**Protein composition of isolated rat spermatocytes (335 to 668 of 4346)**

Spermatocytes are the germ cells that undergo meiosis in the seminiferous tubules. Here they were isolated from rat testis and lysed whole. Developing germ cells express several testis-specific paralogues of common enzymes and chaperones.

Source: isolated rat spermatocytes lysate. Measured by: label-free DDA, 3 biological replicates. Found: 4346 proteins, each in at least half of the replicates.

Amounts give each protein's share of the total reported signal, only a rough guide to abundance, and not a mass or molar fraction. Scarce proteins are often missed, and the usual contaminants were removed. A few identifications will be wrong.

Asns (Asparagine synthetase [glutamine-hydrolyzing]): 0.063%; Ddx4 (Putative ATP-dependent RNA helicase DDX4): 0.063%; Wdr62 (WD repeat domain 62): 0.063%; Vps35 (VPS35 retromer complex component): 0.063%; Tpr (Nucleoprotein TPR): 0.063%; Ppp1r7 (Protein phosphatase 1 regulatory subunit 7): 0.062%; Psma6 (Proteasome subunit alpha type-6): 0.062%; Sae1 (SUMO-activating enzyme subunit 1): 0.062%; Pfkp (ATP-dependent 6-phosphofructokinase): 0.061%; Arf1 (ADP-ribosylation factor 1): 0.061%; Ufd1 (Ubiquitin recognition factor in ER-associated degradation protein 1): 0.061%; Ptbp2 (Polypyrimidine tract-binding protein 2): 0.061%; Cdc37 (Hsp90 co-chaperone Cdc37): 0.061%; Acat1 (Acetyl-CoA acetyltransferase, mitochondrial): 0.061%; Naxe (NAD(P)H-hydrate epimerase): 0.061%; Edc4 (Enhancer of mRNA-decapping protein 4): 0.06%; Matr3 (Matrin-3): 0.06%; Fuca1 (Fucosidase, alpha-L-1, tissue, isoform CRA_a): 0.06%; Eif5 (Eukaryotic translation initiation factor 5): 0.06%; Spam1 (Hyaluronidase PH-20): 0.06%; Tubb3 (Tubulin beta-3 chain): 0.059%; Kpna2 (Importin subunit alpha): 0.059%; Ufl1 (E3 UFM1-protein ligase 1): 0.059%; Scfd1 (Sec1 family domain-containing protein 1): 0.059%; Lmnb1 (Lamin-B1): 0.059%; Lman2 (Lectin, mannose-binding 2): 0.058%; Cul5 (Cullin 5): 0.058%; Ropn1l (Rhophilin-associated tail protein 1-like): 0.058%; Prdx5 (Peroxiredoxin 5, isoform CRA_c): 0.058%.
Dnaja4 (DnaJ (Hsp40) homolog, subfamily A, member 4): 0.058%; Ppp5c (Serine/threonine-protein phosphatase 5): 0.057%; Phgdh (D-3-phosphoglycerate dehydrogenase): 0.057%; Prkcsh (Protein kinase C substrate 80K-H): 0.057%; Vcp (Transitional endoplasmic reticulum ATPase): 0.057%; Zpbp (Zona pellucida binding protein): 0.057%; Tf (Serotransferrin): 0.057%; Ppid (Peptidyl-prolyl cis-trans isomerase D): 0.057%; Ubr4 (E3 ubiquitin-protein ligase UBR4): 0.057%; Ahsa1 (Activator of Hsp90 ATPase activity 1): 0.056%; Hprt1 (Hypoxanthine-guanine phosphoribosyltransferase): 0.056%; Hint1 (Adenosine 5'-monophosphoramidase HINT1): 0.056%; Usp14 (Ubiquitin-specific peptidase 14): 0.056%; Me1 (Malic enzyme): 0.055%; Sirt2 (NAD-dependent protein deacetylase sirtuin-2): 0.055%; Ap1g1 (Adaptor-related protein complex 1, gamma 1 subunit, isoform CRA_b): 0.055%; Ranbp3 (RAN-binding protein 3): 0.055%; Pgam2 (Phosphoglycerate mutase 2): 0.055%; Nup50 (RCG60197, isoform CRA_a): 0.055%; Sri (LOC683667 protein): 0.055%; Sdhb (Succinate dehydrogenase [ubiquinone] iron-sulfur subunit, mitochondrial): 0.055%; Crybg3 (Crystallin beta-gamma domain-containing 3): 0.055%; Rps25 (40S ribosomal protein S25): 0.054%; Vcpip1 (Deubiquitinating protein VCPIP1): 0.054%; Cops3 (COP9 signalosome complex subunit 3): 0.054%; Bcap29 (B-cell receptor-associated protein 29): 0.054%; Atp6v1a (ATPase H+-transporting V1 subunit A): 0.054%; Psmc5 (26S proteasome regulatory subunit 8): 0.054%; Impa1 (Inositol monophosphatase 1): 0.054%.
Psma2 (Proteasome subunit alpha type-2): 0.054%; Cdk5rap3 (CDK5 regulatory subunit associated protein 3, isoform CRA_b): 0.053%; Hnrnpa2b1 (Heterogeneous nuclear ribonucleoproteins A2/B1): 0.053%; Atp5pd (ATP synthase peripheral stalk subunit d, mitochondrial): 0.053%; Cnot1 (CCR4-NOT transcription complex, subunit 1): 0.053%; Rangap1 (RAN GTPase-activating protein 1): 0.053%; A0A0G2QC62 (60S ribosomal protein L29): 0.052%; Prdx2 (Peroxiredoxin-2): 0.052%; Copg2 (Coatomer subunit gamma): 0.052%; Mydgf (Myeloid-derived growth factor): 0.052%; Rtn4 (Reticulon): 0.052%; Wdr19 (WD repeat domain 19): 0.052%; Cops6 (COP9 (Constitutive photomorphogenic) homolog, subunit 6 (Arabidopsis thaliana) (Predicted), isoform CRA_a): 0.052%; LOC100910017 (Uncharacterized protein): 0.051%; Fam136a (Protein FAM136A): 0.051%; Eif4g2 (Eukaryotic translation initiation factor 4, gamma 2): 0.051%; Anxa6 (Annexin): 0.051%; Por (NADPH--cytochrome P450 reductase): 0.051%; Ift74 (Intraflagellar transport 74): 0.051%; Naa15 (N(alpha)-acetyltransferase 15, NatA auxiliary subunit): 0.05%; Tpt1 (Translationally-controlled tumor protein): 0.05%; Cacybp (Calcyclin-binding protein): 0.05%; Ppp1r2 (Protein phosphatase inhibitor 2): 0.05%; Ndufab1 (Acyl carrier protein): 0.05%; Recql (ATP-dependent DNA helicase Q1): 0.049%; Pcmt1 (Protein-L-isoaspartate(D-aspartate) O-methyltransferase): 0.049%; Dnah1 (Dynein heavy chain 1, axonemal): 0.049%; Rtn3 (Reticulon): 0.049%; Dync1li2 (Cytoplasmic dynein 1 light intermediate chain 2): 0.049%.
Iars (Isoleucine-tRNA synthetase (Predicted)): 0.049%; Copb1 (Coatomer subunit beta): 0.049%; Rpl26 (60S ribosomal protein L26): 0.049%; Actr10 (ARP10 actin-related protein 10 homolog (S. cerevisiae)): 0.049%; Usp47 (Ubiquitin-specific peptidase 47): 0.049%; Dnm1l (Dynamin-1-like protein): 0.049%; Cad (Carbamoyl-phosphate synthetase 2, aspartate transcarbamylase, and dihydroorotase): 0.049%; Mif (Macrophage migration inhibitory factor): 0.049%; Atp5me (ATP synthase F(0) complex subunit e, mitochondrial): 0.049%; Eif3c (Eukaryotic translation initiation factor 3 subunit C): 0.048%; Hnrnpk (Heterogeneous nuclear ribonucleoprotein K): 0.048%; Rpl18a (Large ribosomal subunit protein eL20): 0.048%; Kif3b (Kinesin-like protein): 0.048%; Prdx6 (Peroxiredoxin-6): 0.048%; Ftl1 (Ferritin light chain 1): 0.048%; Pbp2 (Phosphatidylethanolamine-binding protein 2): 0.048%; Gpd2 (Glycerol-3-phosphate dehydrogenase, mitochondrial): 0.048%; Get3 (ATPase Get3): 0.048%; Acad9 (Complex I assembly factor ACAD9, mitochondrial): 0.047%; Pdcd5 (Programmed cell death protein 5-like): 0.047%; Pgm2l1 (Phosphoglucomutase 2-like 1): 0.047%; Dnph1 (5-hydroxymethyl-dUMP N-hydrolase): 0.047%; Nup188 (Nucleoporin 188): 0.047%; Hist1h2bo (Histone H2B): 0.047%; Cul4a (Cullin 4A): 0.047%; Acsbg1 (Long-chain-fatty-acid--CoA ligase ACSBG1): 0.047%; Odf2 (Outer dense fiber of sperm tails 2, isoform CRA_e): 0.047%; Ndufa12 (NADH dehydrogenase [ubiquinone] 1 alpha subcomplex subunit 12): 0.047%; Ap2a1 (Adaptor protein complex AP-2, alpha 1 subunit (Predicted)): 0.047%.
Ppme1 (Protein phosphatase methylesterase 1): 0.047%; Zfp318 (Zinc finger protein 318): 0.047%; RGD1306148 (Ecm29 proteasome adaptor and scaffold): 0.047%; Atl1 (Atlastin-1): 0.047%; Nme2 (Nucleoside diphosphate kinase B): 0.047%; Git1 (ARF GTPase-activating protein GIT1): 0.046%; Sepsecs (O-phosphoseryl-tRNA(Sec) selenium transferase): 0.046%; Gsta2 (Glutathione S-transferase alpha 2): 0.046%; Yars (Tyrosine--tRNA ligase): 0.046%; Farsb (Phenylalanyl-tRNA synthetase, beta subunit): 0.046%; Pdcd2l (Programmed cell death 2-like): 0.046%; Idh3B (Isocitrate dehydrogenase [NAD] subunit beta, mitochondrial): 0.046%; Nae1 (NEDD8-activating enzyme E1 regulatory subunit): 0.046%; Spcs2 (Signal peptidase complex subunit 2): 0.046%; Golgb1 (Golgin B1): 0.046%; LOC103690005 (RCG53953, isoform CRA_a): 0.046%; Ppib (Peptidyl-prolyl cis-trans isomerase B): 0.046%; Pcna (Proliferating cell nuclear antigen): 0.045%; Psat1 (Phosphoserine aminotransferase): 0.045%; Dbi (Acyl-CoA-binding protein): 0.045%; Nup93 (Nuclear pore complex protein Nup93): 0.045%; Fam107b (Protein FAM107B): 0.045%; Rab14 (RAB14, member RAS oncogene family): 0.044%; Gdi2 (Rab GDP dissociation inhibitor beta): 0.044%; Aars1 (Alanine--tRNA ligase, cytoplasmic): 0.044%; Tmed10 (Transmembrane emp24 domain-containing protein 10): 0.044%; Ssh2 (Slingshot homolog 2 (Drosophila) (Predicted)): 0.044%; Ap1b1 (AP complex subunit beta): 0.044%; Akr1e2 (1,5-anhydro-D-fructose reductase): 0.044%.
Gpi (Glucose-6-phosphate isomerase): 0.044%; Cenpf (Centromere protein F): 0.044%; Ap1m1 (AP-1 complex subunit mu-1): 0.044%; Stx12 (Syntaxin-12): 0.044%; Ppp2r1b (Serine/threonine-protein phosphatase 2A 65 kDa regulatory subunit A beta isoform): 0.043%; Ddx25 (ATP-dependent RNA helicase DDX25): 0.043%; Hmox2 (Heme oxygenase 2): 0.043%; Ywhab (14-3-3 protein beta/alpha): 0.043%; Ttc21b (Tetratricopeptide repeat domain 21B): 0.043%; Phb (Prohibitin): 0.043%; Sub1 (Activated RNA polymerase II transcriptional coactivator p15): 0.043%; Slc3a2 (4F2 cell-surface antigen heavy chain): 0.043%; Dnah7 (Dynein heavy chain 7, axonemal): 0.043%; Mdh1 (Malate dehydrogenase, cytoplasmic): 0.043%; Coro1b (Coronin): 0.042%; Smc3 (Structural maintenance of chromosomes protein): 0.042%; Rab1A (Ras-related protein Rab-1A): 0.042%; Ipo9 (Importin 9): 0.042%; Rps27a (RCG23287, isoform CRA_a): 0.042%; Rpl35al5 (Large ribosomal subunit protein eL33): 0.042%; Tdrd1 (Tudor domain containing 1 (Predicted)): 0.042%; A0A0G2K5A4 (Uncharacterized protein): 0.042%; Cyct (Cytochrome c, testis-specific): 0.042%; Mapre1 (Microtubule-associated protein RP/EB family member 1): 0.042%; Iars2 (Isoleucyl-tRNA synthetase 2, mitochondrial): 0.041%; Dnajc7 (Cytoplasmic CAR retention protein): 0.041%; Afg3l2 (AFG3-like matrix AAA peptidase subunit 2): 0.041%; Tm9sf2 (Transmembrane 9 superfamily member 2): 0.041%; Tuba8 (Tubulin alpha-8 chain): 0.041%.
Eif3e (Eukaryotic translation initiation factor 3 subunit E): 0.041%; Mthfd1 (C-1-tetrahydrofolate synthase, cytoplasmic): 0.041%; Pfas (Uncharacterized protein): 0.041%; Sec23ip (RCG40648, isoform CRA_b): 0.041%; Tmed4 (Transmembrane emp24 protein transport domain containing 4 (Predicted), isoform CRA_a): 0.041%; Psmb7 (Proteasome subunit beta type-7): 0.041%; Ccs (Copper chaperone for superoxide dismutase): 0.041%; Dnajc13 (DnaJ heat shock protein family (Hsp40) member C13): 0.04%; Tmx4 (Thioredoxin domain containing 13): 0.04%; Fam91a1 (Fam91a1 protein): 0.04%; Nmes1 (Normal mucosa of esophagus-specific gene 1 protein): 0.04%; Atr (ATR serine/threonine kinase): 0.04%; Sil1 (Nucleotide exchange factor SIL1): 0.04%; Ap2m1 (AP-2 complex subunit mu): 0.04%; Dync1i2 (Cytoplasmic dynein 1 intermediate chain 2): 0.04%; Gm2a (GM2 ganglioside activator): 0.04%; Rtn4ip1 (Reticulon 4 interacting protein 1): 0.04%; Nmt1 (Glycylpeptide N-tetradecanoyltransferase 1): 0.039%; Ciapin1 (Anamorsin): 0.039%; Idh1 (Isocitrate dehydrogenase [NADP] cytoplasmic): 0.039%; Gpat2 (Glycerol-3-phosphate acyltransferase 2, mitochondrial): 0.039%; Elob (Elongin-B): 0.039%; Ndufs7 (NADH dehydrogenase (Ubiquinone) Fe-S protein 7): 0.039%; Sord (Sorbitol dehydrogenase): 0.039%; Anxa5 (Annexin A5): 0.039%; Lypla1 (Acyl-protein thioesterase 1): 0.039%; Lnpep (Aminopeptidase): 0.038%; Sugt1 (Protein SGT1 homolog): 0.038%; Ddhd1 (DDHD domain containing 1): 0.038%.
Cops5 (COP9 signalosome subunit 5): 0.038%; Vat1 (Synaptic vesicle membrane protein VAT-1 homolog): 0.038%; Dnah8 (Dynein, axonemal, heavy chain 8): 0.038%; Ehd1 (EH domain-containing protein 1): 0.038%; Abce1 (ATP-binding cassette subfamily E member 1): 0.037%; Atp6v1b2 (V-type proton ATPase subunit B, brain isoform): 0.037%; Lonp1 (Lon protease homolog, mitochondrial): 0.037%; Stim1 (Stromal interaction molecule 1): 0.037%; Kif5b (Kinesin-1 heavy chain): 0.037%; Snrpd1 (Small nuclear ribonucleoprotein D1): 0.037%; Phyhipl (Phytanoyl-CoA hydroxylase-interacting protein-like): 0.037%; Ranbp2 (RAN-binding protein 2): 0.037%; Acsl6 (Long-chain-fatty-acid--CoA ligase 6): 0.037%; Psmb3 (Proteasome subunit beta type-3): 0.037%; Gclm (Glutamate--cysteine ligase regulatory subunit): 0.037%; Tpm3 (Tropomyosin alpha-3 chain): 0.037%; Grpel1 (GrpE protein homolog): 0.037%; Sh3glb1 (Endophilin-B1): 0.037%; Apeh (Acylamino-acid-releasing enzyme): 0.037%; Tdrkh (RCG51933, isoform CRA_a): 0.037%; Fh (Fumarate hydratase, mitochondrial): 0.037%; Dpcd (Protein DPCD): 0.037%; Kif3a (Kinesin-like protein): 0.037%; Sypl1 (Synaptophysin-like 1): 0.036%; Got2 (Aspartate aminotransferase, mitochondrial): 0.036%; Pafah1b3 (Platelet-activating factor acetylhydrolase IB subunit alpha1): 0.036%; Uba3 (NEDD8-activating enzyme E1 catalytic subunit): 0.036%; Wars (Tryptophan--tRNA ligase, cytoplasmic): 0.036%; Ndufs2 (NADH dehydrogenase [ubiquinone] iron-sulfur protein 2, mitochondrial): 0.036%.
Slc25a20 (Mitochondrial carnitine/acylcarnitine carrier protein): 0.036%; Espn (Espin): 0.036%; Cisd3 (CDGSH iron sulfur domain 3): 0.036%; Pgrmc2 (Membrane-associated progesterone receptor component 2): 0.036%; Rad23b (UV excision repair protein RAD23 homolog B): 0.036%; Bzw1 (Basic leucine zipper and W2 domain-containing protein 1): 0.036%; Pacs1 (Phosphofurin acidic cluster sorting protein 1): 0.035%; Glipr1l1 (GLI pathogenesis-related 1-like 1): 0.035%; Eif3a (Eukaryotic translation initiation factor 3 subunit A): 0.035%; Ift88 (Intraflagellar transport 88): 0.035%; Pcnt (Pericentrin): 0.035%; Akap12 (A-kinase anchor protein 12): 0.035%; Gmfb (Glia maturation factor beta): 0.035%; Ruvbl1 (RuvB-like 1): 0.035%; Traf3ip1 (TRAF3-interacting protein 1): 0.035%; Adk (Adenosine kinase): 0.034%; Ccdc91 (Coiled-coil domain-containing protein 91): 0.034%; Mdc1 (Mediator of DNA damage checkpoint protein 1): 0.034%; Dlst (Dihydrolipoamide S-succinyltransferase (E2 component of 2-oxo-glutarate complex), isoform CRA_a): 0.034%; Q3KR64 (Uncharacterized protein CXorf49 homolog): 0.034%; Sdr39u1 (Short chain dehydrogenase/reductase family 39U, member 1): 0.034%; Pnp (Purine nucleoside phosphorylase): 0.034%; Ssna1 (SS nuclear autoantigen 1): 0.034%; Prkar1a (cAMP-dependent protein kinase type I-alpha regulatory subunit): 0.034%; Picalm (Phosphatidylinositol binding clathrin assembly protein, isoform CRA_a): 0.034%; Ndufa7 (NADH:ubiquinone oxidoreductase subunit A7): 0.034%; Pitpna (Phosphatidylinositol transfer protein alpha isoform): 0.034%; Ola1 (Obg-like ATPase 1): 0.033%; Nudt9 (ADP-ribose pyrophosphatase, mitochondrial): 0.033%.
Aimp1 (Aminoacyl tRNA synthetase complex-interacting multifunctional protein 1): 0.033%; Golga1 (Golgi autoantigen, golgin subfamily a, 1 (Predicted)): 0.033%; Scamp1 (Secretory carrier-associated membrane protein): 0.033%; Timm44 (Mitochondrial import inner membrane translocase subunit TIM44): 0.033%; Dnaaf2 (Protein kintoun): 0.033%; Wnk1 (Serine/threonine-protein kinase WNK1): 0.033%; Atxn2l (Ataxin 2-like): 0.033%; OSCP1 (Organic solute carrier protein 1): 0.033%; Rsph9 (Radial spoke head 9 homolog): 0.033%; Ppp4r1 (Serine/threonine-protein phosphatase 4 regulatory subunit 1): 0.033%; Aldoa (Fructose-bisphosphate aldolase A): 0.033%; Psip1 (PC4 and SFRS1 interacting protein 1): 0.033%; Slc27a1 (Long-chain fatty acid transport protein 1): 0.033%; Pabpc6 (Polyadenylate-binding protein): 0.033%; Rab18 (Ras-related protein Rab-18): 0.032%; Rab7a (Ras-related protein Rab-7a): 0.032%; Spesp1 (Sperm equatorial segment protein 1): 0.032%; Hars (Dead end homolog 1 (Zebrafish)): 0.032%; Sfpq (Splicing factor proline/glutamine rich (Polypyrimidine tract binding protein associated)): 0.032%; Psmd14 (Proteasome (Prosome, macropain) 26S subunit, non-ATPase, 14): 0.032%; RGD1561590 (RCG23529, isoform CRA_a): 0.032%; Etf1 (Eukaryotic peptide chain release factor subunit 1): 0.032%; Rpl19 (Large ribosomal subunit protein eL19): 0.032%; LOC100910068 (Lymphocyte antigen 6K-like): 0.032%; Trafd1 (FLN29 gene product, isoform CRA_b): 0.032%; Uso1 (General vesicular transport factor p115): 0.032%; Sh3gl1 (Endophilin-A2): 0.032%; Hmgcs2 (Hydroxymethylglutaryl-CoA synthase, mitochondrial): 0.032%; Shmt1 (Serine hydroxymethyltransferase): 0.032%.
Dync1li1 (Cytoplasmic dynein 1 light intermediate chain 1): 0.032%; Ugp2 (UDP-glucose pyrophosphorylase 2): 0.032%; Dnali1 (Axonemal dynein light intermediate polypeptide 1): 0.032%; Ube2k (Huntingtin interacting protein 2 (Predicted), isoform CRA_a): 0.032%; Nt5c2 (Cytosolic purine 5'-nucleotidase): 0.032%; Kifap3 (Kinesin-associated protein 3): 0.032%; Radil (RCG42648, isoform CRA_a): 0.032%; Septin2 (Septin-2): 0.032%; Usp9x (Ubiquitin-specific peptidase 9, X-linked): 0.032%; Rps5 (40S ribosomal protein S5): 0.032%; Uba6 (Similar to RIKEN cDNA 5730469D23 (Predicted)): 0.032%; Nutf2 (Nuclear transport factor 2): 0.031%; Rpl5 (Large ribosomal subunit protein uL18): 0.031%; Kif4a (Kinesin family member 4A): 0.031%; Akr7a2 (Aflatoxin B1 aldehyde reductase member 2): 0.031%; COX1 (Cytochrome c oxidase subunit 1): 0.031%; Plaa (Phospholipase A-2-activating protein): 0.031%; Taldo1 (Transaldolase): 0.031%; LOC100363782 (RAB1B, member RAS oncogene family-like): 0.031%; Col22a1 (Collagen type XXII alpha 1 chain): 0.031%; Kctd19 (Potassium channel tetramerization domain-containing 19): 0.031%; Ube4a (Ubiquitin conjugation factor E4 A): 0.031%; Acaa2 (3-ketoacyl-CoA thiolase, mitochondrial): 0.031%; LOC100361143 (Ribosomal protein L30-like): 0.031%; Cog4 (Component of oligomeric golgi complex 4): 0.031%; Aldh6a1 (Aldehyde dehydrogenase family 6, subfamily A1, isoform CRA_b): 0.03%; Ift81 (Intraflagellar transport protein 81 homolog): 0.03%; Abca5 (Cholesterol transporter ABCA5): 0.03%; Gpd1 (Glycerol-3-phosphate dehydrogenase [NAD(+)], cytoplasmic): 0.03%.
Snx3 (Sorting nexin-3): 0.03%; Vdac1 (Non-selective voltage-gated ion channel VDAC1): 0.03%; Cbwd1 (COBW domain-containing protein 1): 0.03%; Tars (Threonine--tRNA ligase, cytoplasmic): 0.03%; Eif3f (Eukaryotic translation initiation factor 3 subunit F): 0.03%; Hdgfl1 (Hepatoma derived growth factor-like 1): 0.03%; Bcat2 (Branched-chain-amino-acid aminotransferase, mitochondrial): 0.03%; RGD1565655 (RGD1565655 protein): 0.03%; Cox6b2 (Cytochrome c oxidase subunit 6B2): 0.03%; Cgn (Cingulin): 0.03%; Fabp3 (Fatty acid-binding protein, heart): 0.03%; Qdpr (Dihydropteridine reductase): 0.03%; Adam3a (ADAM metallopeptidase domain 3A): 0.03%; Pctp (Phosphatidylcholine transfer protein): 0.03%; Dnaja2 (DnaJ (Hsp40) homolog, subfamily A, member 2): 0.03%.